## ZNF675 Zinc finger protein 675 in Homo sapiens [Q8TD23]

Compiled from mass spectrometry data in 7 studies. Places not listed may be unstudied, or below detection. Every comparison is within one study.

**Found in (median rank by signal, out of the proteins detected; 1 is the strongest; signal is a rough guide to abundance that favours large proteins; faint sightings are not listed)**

  trophectoderm-like cells	#5700 of 8600 (1 study)
  D283 Med cells	#6200 of 9600 (1 study)

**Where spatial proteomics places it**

  nucleus	NCI-H1975 cells, NCI-H2009 cells, NCI-H727 cells

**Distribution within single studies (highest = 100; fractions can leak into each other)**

  MCF7 cells 100, HCC1419 cells 55, HCC38 cells 54, BT-20 cells 51, down to MDA-MB-157 cells 36
  COG-LL-394h cells 100, 380 cells 85, COG-LL-355h cells 82, REH cells 81, down to CCRF-SB cells 22

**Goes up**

  chromatin-enriched fraction of human H9 naive pluripotent stem cells; DNMT3L knockout vs wild type: 2.7x (n=3)

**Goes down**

  induced hepatocytes differentiated from human iPSCs in culture vs human induced pluripotent stem cells; induced hepatocytes vs iPSCs, both control: 3.4x (n=5)